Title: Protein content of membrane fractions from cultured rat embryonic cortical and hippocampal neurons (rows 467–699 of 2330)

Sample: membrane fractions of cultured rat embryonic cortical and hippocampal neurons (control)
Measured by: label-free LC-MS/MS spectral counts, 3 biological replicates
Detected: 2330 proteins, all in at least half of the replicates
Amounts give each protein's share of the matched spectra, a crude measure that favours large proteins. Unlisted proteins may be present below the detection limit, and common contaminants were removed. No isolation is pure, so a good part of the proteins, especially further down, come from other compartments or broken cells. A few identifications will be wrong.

Gene	Accession	Protein name	Amount (ppm)	Found in
Aldh5a1	P51650	Succinate-semialdehyde dehydrogenase, mitochondrial	550	3/3
CELF2	O95319	CUGBP Elav-like family member 2	550	3/3
Blmh	P70645	Bleomycin hydrolase	550	3/3
Psma4	P21670	Proteasome subunit alpha type-4	550	3/3
Anxa6	P48037	Annexin A6	550	3/3
Napa	P54921	Alpha-soluble NSF attachment protein	550	3/3
Stx7	O70257	Syntaxin-7	550	3/3
Rpl3	P21531	Large ribosomal subunit protein uL3	550	3/3
Slc25a20	P97521	Mitochondrial carnitine/acylcarnitine carrier protein	550	3/3
ACTC1	P68032	Actin, alpha cardiac muscle 1	550	3/3
Map1a	P34926	Microtubule-associated protein 1A	540	3/3
Slc2a3	Q07647	Solute carrier family 2, facilitated glucose transporter member 3	540	3/3
Ahcyl1	B5DFN2	S-adenosylhomocysteine hydrolase-like protein 1	540	3/3
Shank2	Q9QX74	SH3 and multiple ankyrin repeat domains protein 2	540	3/3
Mfge8	P70490	Lactadherin	540	3/3
Eif2s1	P68101	Eukaryotic translation initiation factor 2 subunit 1	540	3/3
Stoml2	Q4FZT0	Stomatin-like protein 2, mitochondrial	540	3/3
Ctsd	P24268	Cathepsin D	540	3/3
Mt-nd4	P05508	NADH-ubiquinone oxidoreductase chain 4	530	3/3
Cadm3	Q1WIM3	Cell adhesion molecule 3	530	3/3
Ddx1	Q641Y8	ATP-dependent RNA helicase DDX1	530	3/3
EIF5A	P63241	Eukaryotic translation initiation factor 5A-1	530	3/3
Phyhipl	Q6AYN4	Phytanoyl-CoA hydroxylase-interacting protein-like	530	3/3
Acsl1	P18163	Long-chain-fatty-acid--CoA ligase 1	530	3/3
Agap2	Q8CGU4	Arf-GAP with GTPase, ANK repeat and PH domain-containing protein 2	530	3/3
Mark1	O08678	Serine/threonine-protein kinase MARK1	530	3/3
Cox4i1	P10888	Cytochrome c oxidase subunit 4 isoform 1, mitochondrial	530	3/3
Alcam	O35112	CD166 antigen	530	3/3
Dnaja1	P63036	DnaJ homolog subfamily A member 1	530	3/3
Faah	P97612	Fatty-acid amide hydrolase 1	530	3/3
Crat	Q704S8	Carnitine O-acetyltransferase	520	3/3
Yars1	Q4KM49	Tyrosine--tRNA ligase, cytoplasmic	520	3/3
RAN	P62826	GTP-binding nuclear protein Ran	520	3/3
Uso1	P41542	General vesicular transport factor p115	520	3/3
Neo1	P97603	Neogenin	520	3/3
Kalrn	P97924	Kalirin	520	3/3
Akap5	P24587	A-kinase anchor protein 5	520	3/3
Pa2g4	P50580	Proliferation-associated protein 2G4	520	3/3
Aldoc	P09117	Fructose-bisphosphate aldolase C	520	3/3
Pld3	Q5FVH2	5'-3' exonuclease PLD3	520	3/3
Rad23b	P54728	UV excision repair protein RAD23 homolog B	520	3/3
Aifm1	Q9JM53	Apoptosis-inducing factor 1, mitochondrial	520	3/3
Rpl7a	P12970	Large ribosomal subunit protein eL8	520	3/3
Grin1	P35438	Glutamate receptor ionotropic, NMDA 1	520	3/3
Cadm2	Q1WIM2	Cell adhesion molecule 2	510	3/3
Ap1b1	P52303	AP-1 complex subunit beta-1	510	3/3
Tecr	Q64232	Very-long-chain enoyl-CoA reductase	510	3/3
Arhgef2	Q5FVC2	Rho guanine nucleotide exchange factor 2	510	3/3
Rpl7	P05426	Large ribosomal subunit protein uL30	510	3/3
St13	P50503	Hsc70-interacting protein	510	3/3
Hprt1	P27605	Hypoxanthine-guanine phosphoribosyltransferase	510	3/3
Dclk2	Q5MPA9	Serine/threonine-protein kinase DCLK2	510	3/3
Nsdhl	Q5PPL3	Sterol-4-alpha-carboxylate 3-dehydrogenase, decarboxylating	510	3/3
Ptprn2	Q63475	Receptor-type tyrosine-protein phosphatase N2	510	3/3
Capn2	Q07009	Calpain-2 catalytic subunit	500	3/3
Bsg	P26453	Basigin	500	3/3
RPL10	P27635	Large ribosomal subunit protein uL16	500	3/3
Impact	Q5GFD9	Protein IMPACT	500	3/3
Tsg101	Q61187	Tumor susceptibility gene 101 protein	500	3/3
Rps9	P29314	Small ribosomal subunit protein uS4	500	3/3
Snca	O55042	Alpha-synuclein	500	3/3
Strn	P70483	Striatin	500	3/3
Gabbr1	Q9Z0U4	Gamma-aminobutyric acid type B receptor subunit 1	500	3/3
Mybbp1a	O35821	Myb-binding protein 1A	500	3/3
Prdx2	P35704	Peroxiredoxin-2	500	3/3
Stmn1	P13668	Stathmin	500	3/3
RPS8	P62241	Small ribosomal subunit protein eS8	500	3/3
Hsdl1	Q4V8B7	Inactive hydroxysteroid dehydrogenase-like protein 1	500	3/3
Ppib	P24368	Peptidyl-prolyl cis-trans isomerase B	490	3/3
Acsl6	P33124	Long-chain-fatty-acid--CoA ligase 6	490	3/3
Sec22b	O08547	Vesicle-trafficking protein SEC22b	490	3/3
Ndrg3	Q6AYR2	Protein NDRG3	490	3/3
Rims1	Q9JIR4	Regulating synaptic membrane exocytosis protein 1	490	3/3
Sfxn1	Q63965	Sideroflexin-1	490	3/3
Thop1	P24155	Thimet oligopeptidase	490	3/3
Cpd	Q9JHW1	Carboxypeptidase D	490	3/3
RACK1	P63244	Small ribosomal subunit protein RACK1	490	3/3
Abhd6	Q5XI64	Monoacylglycerol lipase ABHD6	490	3/3
Dnajc5	P60904	DnaJ homolog subfamily C member 5	490	3/3
Aldh2	P11884	Aldehyde dehydrogenase, mitochondrial	490	3/3
Paics	P51583	Bifunctional phosphoribosylaminoimidazole carboxylase/phosphoribosylaminoimidazole succinocarboxamide synthetase	490	3/3
Ampd2	Q02356	AMP deaminase 2	490	3/3
Pgm1	P38652	Phosphoglucomutase-1	490	3/3
Vac14	Q80W92	Protein VAC14 homolog	490	3/3
Rasa1	P50904	Ras GTPase-activating protein 1	490	3/3
Rpl6	P21533	Large ribosomal subunit protein eL6	480	3/3
Rplp0	P19945	Large ribosomal subunit protein uL10	480	3/3
Hp1bp3	Q6P747	Heterochromatin protein 1-binding protein 3	480	3/3
Rab18	P35293	Ras-related protein Rab-18	480	3/3
Ak4	Q9WUS0	Adenylate kinase 4, mitochondrial	480	3/3
Ppp5c	P53042	Serine/threonine-protein phosphatase 5	480	3/3
Atxn10	Q9ER24	Ataxin-10	480	3/3
Nrxn2	Q63374	Neurexin-2	480	3/3
PPP1CA	P62136	Serine/threonine-protein phosphatase PP1-alpha catalytic subunit	470	3/3
Atp2b1	P11505	Plasma membrane calcium-transporting ATPase 1	470	3/3
Hgs	Q9JJ50	Hepatocyte growth factor-regulated tyrosine kinase substrate	470	3/3
Etfa	P13803	Electron transfer flavoprotein subunit alpha, mitochondrial	470	3/3
Gaa	Q6P7A9	Lysosomal alpha-glucosidase	470	3/3
PSMA6	P60900	Proteasome subunit alpha type-6	470	3/3
Cntnap1	P97846	Contactin-associated protein 1	470	3/3
Gas7	O55148	Growth arrest-specific protein 7	470	3/3
Septin9	Q9QZR6	Septin-9	470	3/3
Vps52	O55166	Vacuolar protein sorting-associated protein 52 homolog	470	3/3
P56571	P56571	ES1 protein homolog, mitochondrial	470	3/3
Rab3gap2	Q5U1Z0	Rab3 GTPase-activating protein non-catalytic subunit	470	3/3
Kars1	Q5XIM7	Lysine--tRNA ligase	470	3/3
Ppp1r9b	O35274	Neurabin-2	470	3/3
Dync1i1	Q63100	Cytoplasmic dynein 1 intermediate chain 1	470	3/3
Rcn2	Q62703	Reticulocalbin-2	470	3/3
Psma2	P17220	Proteasome subunit alpha type-2	470	3/3
RHOB	P62745	Rho-related GTP-binding protein RhoB	470	3/3
Etfb	Q68FU3	Electron transfer flavoprotein subunit beta	460	3/3
Atad3a	Q3KRE0	ATPase family AAA domain-containing protein 3A	460	3/3
Rps5	P24050	Small ribosomal subunit protein uS7	460	3/3
Gucy1b1	O54865	Guanylate cyclase soluble subunit beta-1	460	3/3
Atp6v0c	P63081	V-type proton ATPase 16 kDa proteolipid subunit c	460	3/3
Dlg3	P70175	Disks large homolog 3	460	3/3
Ivd	P12007	Isovaleryl-CoA dehydrogenase, mitochondrial	460	3/3
Abhd12	Q6AYT7	Lysophosphatidylserine lipase ABHD12	460	3/3
Ank3	O70511	Ankyrin-3	460	3/3
Ahcy	P10760	Adenosylhomocysteinase	450	3/3
Rogdi	Q4V7D2	Protein rogdi homolog	450	3/3
Copb1	P23514	Coatomer subunit beta	450	3/3
Sccpdh	Q6AY30	Saccharopine dehydrogenase-like oxidoreductase	450	3/3
Auh	F1LU71	Methylglutaconyl-CoA hydratase, mitochondrial	450	3/3
Trpv2	Q9WUD2	Transient receptor potential cation channel subfamily V member 2	450	3/3
PPP3R1	P63098	Calcineurin subunit B type 1	450	3/3
App	P08592	Amyloid-beta precursor protein	450	3/3
Apba1	O35430	Amyloid-beta A4 precursor protein-binding family A member 1	450	3/3
Lss	P48450	Lanosterol synthase	450	3/3
Rab21	P35282	Ras-related protein Rab-21	450	3/3
Arl3	P37996	ADP-ribosylation factor-like protein 3	450	3/3
Ptpn23	O88902	Tyrosine-protein phosphatase non-receptor type 23	450	3/3
Vps50	F1LSG8	Syndetin	450	3/3
Cbr1	P47727	Carbonyl reductase [NADPH] 1	440	3/3
Mapre3	Q5XIT1	Microtubule-associated protein RP/EB family member 3	440	3/3
Ap1m1	P35585	AP-1 complex subunit mu-1	440	3/3
Ppp2r2a	P36876	Serine/threonine-protein phosphatase 2A 55 kDa regulatory subunit B alpha isoform	440	3/3
Bzw1	Q6P7P5	eIF5-mimic protein 2	440	3/3
Wasf1	Q5BJU7	Actin-binding protein WASF1	440	3/3
RGS7	P49802	Regulator of G-protein signaling 7	440	3/3
Arhgap35	P81128	Rho GTPase-activating protein 35	440	3/3
Brsk1	B2DD29	Serine/threonine-protein kinase BRSK1	440	3/3
Rab3c	P62823	Ras-related protein Rab-3C	440	3/3
Aldh7a1	Q64057	Alpha-aminoadipic semialdehyde dehydrogenase	440	3/3
NRAS	P01111	GTPase NRas	430	3/3
RAC1	P63000	Ras-related C3 botulinum toxin substrate 1	430	3/3
Kidins220	Q9EQG6	Kinase D-interacting substrate of 220 kDa	430	3/3
Mtnd1	P03888	NADH-ubiquinone oxidoreductase chain 1	430	3/3
Crym	Q9QYU4	Ketimine reductase mu-crystallin	430	3/3
Gsto1	Q9Z339	Glutathione S-transferase omega-1	430	3/3
Exoc3	Q62825	Exocyst complex component 3	430	3/3
Gak	P97874	Cyclin-G-associated kinase	430	3/3
Atp6v1f	P50408	V-type proton ATPase subunit F	430	3/3
CRK	P46108	Adapter molecule crk	430	3/3
Hbb	P02091	Hemoglobin subunit beta-1	430	3/3
Src	P05480	Proto-oncogene tyrosine-protein kinase Src	430	3/3
Sdhb	P21913	Succinate dehydrogenase [ubiquinone] iron-sulfur subunit, mitochondrial	430	3/3
Exoc5	P97878	Exocyst complex component 5	430	3/3
Lrp1	G3V928	Prolow-density lipoprotein receptor-related protein 1	430	3/3
Glg1	Q61543	Golgi apparatus protein 1	430	2/3
Cnrip1	Q5M7A7	CB1 cannabinoid receptor-interacting protein 1	420	3/3
Vcl	P85972	Vinculin	420	3/3
Dhcr7	Q9Z2Z8	7-dehydrocholesterol reductase	420	3/3
Eif4a3	Q3B8Q2	Eukaryotic initiation factor 4A-III	420	3/3
Fis1	P84817	Mitochondrial fission 1 protein	420	3/3
Bcat1	P54690	Branched-chain-amino-acid aminotransferase, cytosolic	420	3/3
Htt	P51111	Huntingtin	420	3/3
Ddah2	Q6MG60	Putative hydrolase DDAH2	420	3/3
Pdia4	P38659	Protein disulfide-isomerase A4	420	3/3
Apmap	Q7TP48	Adipocyte plasma membrane-associated protein	420	3/3
HNRNPDL	O14979	Heterogeneous nuclear ribonucleoprotein D-like	420	3/3
Nucb1	Q63083	Nucleobindin-1	420	3/3
Ntrk2	Q63604	BDNF/NT-3 growth factors receptor	420	3/3
Xpnpep1	O54975	Xaa-Pro aminopeptidase 1	420	3/3
Sod2	P07895	Superoxide dismutase [Mn], mitochondrial	420	3/3
Shtn1	A0MZ67	Shootin-1	420	3/3
Cend1	Q5FVI4	Cell cycle exit and neuronal differentiation protein 1	420	3/3
Opcml	P32736	Opioid-binding protein/cell adhesion molecule	420	3/3
Bzw2	Q2L4X1	eIF5-mimic protein 1	410	3/3
Rab11b	O35509	Ras-related protein Rab-11B	410	3/3
Ppid	Q6DGG0	Peptidyl-prolyl cis-trans isomerase D	410	3/3
Pafah1b3	O35263	Platelet-activating factor acetylhydrolase IB subunit alpha1	410	3/3
Inpp4a	Q62784	Inositol polyphosphate-4-phosphatase type I A	410	3/3
Ykt6	Q5EGY4	Synaptobrevin homolog YKT6	410	3/3
Naga	Q66H12	Alpha-N-acetylgalactosaminidase	410	3/3
IST1	P53990	IST1 homolog	410	3/3
Csde1	P18395	Cold shock domain-containing protein E1	410	3/3
Ric8a	Q3TIR3	Chaperone Ric-8A	410	3/3
Atp2c1	Q64566	Calcium-transporting ATPase type 2C member 1	410	3/3
Gad1	P18088	Glutamate decarboxylase 1	410	3/3
Hmox2	P23711	Heme oxygenase 2	410	3/3
Atp5mf	D3ZAF6	ATP synthase F(0) complex subunit f, mitochondrial	410	3/3
Prkcb	P68403	Protein kinase C beta type	410	3/3
Vti1b	P58200	Vesicle transport through interaction with t-SNAREs homolog 1B	410	3/3
Calb1	P07171	Calbindin	410	3/3
Prune1	Q6AYG3	Exopolyphosphatase PRUNE1	410	3/3
Plcl1	Q62688	Inactive phospholipase C-like protein 1	410	3/3
Dnm3	Q08877	Dynamin-3	400	3/3
Anxa5	P14668	Annexin A5	400	3/3
Echs1	P14604	Enoyl-CoA hydratase, mitochondrial	400	3/3
Get3	G3V9T7	ATPase Get3	400	3/3
Rpsa	P38983	Small ribosomal subunit protein uS2	400	3/3
Nudc	Q63525	Nuclear migration protein nudC	400	3/3
Nptxr	O35764	Neuronal pentraxin receptor	400	3/3
Arfgef1	D4A631	Brefeldin A-inhibited guanine nucleotide-exchange protein 1	400	3/3
Dhx30	Q5BJS0	ATP-dependent RNA helicase DHX30	400	3/3
Syt5	P47861	Synaptotagmin-5	400	3/3
Mfn2	Q8R500	Mitofusin-2	400	3/3
Ppm1e	Q80Z30	Protein phosphatase 1E	400	3/3
Gnb5	P62882	Guanine nucleotide-binding protein subunit beta-5	400	3/3
Cndp2	Q6Q0N1	Cytosolic non-specific dipeptidase	400	3/3
Mccc2	Q5XIT9	Methylcrotonoyl-CoA carboxylase beta chain, mitochondrial	400	3/3
Nrdc	P47245	Nardilysin	400	3/3
Rpl5	P09895	Large ribosomal subunit protein uL18	400	3/3
Rpl9	P17077	Large ribosomal subunit protein uL6	400	3/3
Trim28	O08629	Transcription intermediary factor 1-beta	400	3/3
Exoc8	O54924	Exocyst complex component 8	400	3/3
Efhd2	Q4FZY0	EF-hand domain-containing protein D2	400	3/3
Elavl1	B5DF91	ELAV-like protein 1	400	3/3
Mapk3	P21708	Mitogen-activated protein kinase 3	400	3/3
Sorbs2	O35413	Sorbin and SH3 domain-containing protein 2	400	3/3
Fdps	P05369	Farnesyl pyrophosphate synthase	400	3/3
Pafah1b2	O35264	Platelet-activating factor acetylhydrolase IB subunit alpha2	390	3/3
Atp2b4	Q64542	Plasma membrane calcium-transporting ATPase 4	390	3/3
EIF3E	P60228	Eukaryotic translation initiation factor 3 subunit E	390	3/3
NCALD	P61601	Neurocalcin-delta	390	3/3
Psmb7	Q9JHW0	Proteasome subunit beta type-7	390	3/3
Idi1	O35760	Isopentenyl-diphosphate Delta-isomerase 1	390	3/3
Agpat4	Q8K4X7	1-acyl-sn-glycerol-3-phosphate acyltransferase delta	390	3/3
Cdc37	Q63692	Hsp90 co-chaperone Cdc37	390	3/3
Cmpk1	Q4KM73	UMP-CMP kinase	390	3/3
Rabggta	Q08602	Geranylgeranyl transferase type-2 subunit alpha	390	3/3